## CTK1 (CTD kinase subunit alpha) in Saccharomyces cerevisiae

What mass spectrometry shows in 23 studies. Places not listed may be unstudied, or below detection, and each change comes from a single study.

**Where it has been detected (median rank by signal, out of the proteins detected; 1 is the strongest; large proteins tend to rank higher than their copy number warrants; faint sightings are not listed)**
  cultured cells [no. 2500 of 4000 (18 studies, middle half 2000 to 2700)]

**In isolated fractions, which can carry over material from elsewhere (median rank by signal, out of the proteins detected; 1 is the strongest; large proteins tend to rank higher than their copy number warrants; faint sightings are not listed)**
  cultured cells, 78,000 g pellet [no. 750 of 2800 (1 study)]
  cultured cells, nucleus [no. 880 of 3400 (1 study)]

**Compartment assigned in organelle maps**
  nucleus [yeast cells]

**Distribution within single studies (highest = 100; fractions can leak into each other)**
  fractions of cultured cells: crude membranes 100, carbonate-washed membranes 77, whole 51, ER membranes, Rtn1 immunoisolation 15
  fractions of cultured cells: 78,000 g pellet 100, 24,000 g pellet 28, 1,000 g pellet 21, cytosol 13, down to 3,000 g pellet 7

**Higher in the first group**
  42 °C for 30 min vs 25 °C, in Saccharomyces cerevisiae cultures (total lysate): quantified only in 42 °C (n=3)

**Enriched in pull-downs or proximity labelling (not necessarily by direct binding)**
  telomeric DNA bait vs control DNA bait pull-down, in pull-downs with DNA baits from soluble protein extracts of telomerase-negative (tlc1) Saccharomyces cerevisiae cells at senescence: 27x (n=4)
  Tpk2-TurboID pull-down vs wild type without TurboID, in streptavidin pull-downs from Saccharomyces cerevisiae cells: quantified only in Tpk2-TurboID (n=2)

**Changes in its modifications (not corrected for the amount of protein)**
  S26 phosphorylation (Q03957): 8 days of starvation vs exponential growth, both untreated, in Saccharomyces cerevisiae cells grown in SD medium: 2.5x lower (n=3)